**Fecal polar metabolites (negative ion mode) in epileptic dogs fed a medium-chain triglyceride diet or an isocaloric long-chain triglyceride placebo diet**

In a double-blinded trial, dogs with drug-resistant idiopathic epilepsy were randomly assigned to three months on either a diet rich in medium-chain triglycerides (MCT) or an isocaloric placebo diet. The placebo supplied long-chain triglycerides instead. MCT fatty acids are absorbed directly to the liver and readily converted to ketone bodies. Feces collected at the end of the trial were analysed with a targeted negative-mode LC–MS panel.

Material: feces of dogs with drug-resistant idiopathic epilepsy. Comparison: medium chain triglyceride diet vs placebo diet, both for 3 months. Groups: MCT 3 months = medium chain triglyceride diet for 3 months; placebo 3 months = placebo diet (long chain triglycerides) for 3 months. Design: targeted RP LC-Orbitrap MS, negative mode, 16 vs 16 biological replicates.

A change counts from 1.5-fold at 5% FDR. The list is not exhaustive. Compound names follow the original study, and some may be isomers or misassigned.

Of 30 compounds tested, none was higher and 1 lower in “MCT 3 months” than in “placebo 3 months”.

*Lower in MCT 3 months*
compound,fold,consistent_replicates
N-Acetylaspartic acid,3.4x,16/16

N-acetylaspartic acid is lower in feces of MCT-fed dogs than in placebo-fed dogs. Fecal metabolites can derive from the diet, the host and the gut microbiota, so the origin of this difference cannot be assigned from these data alone.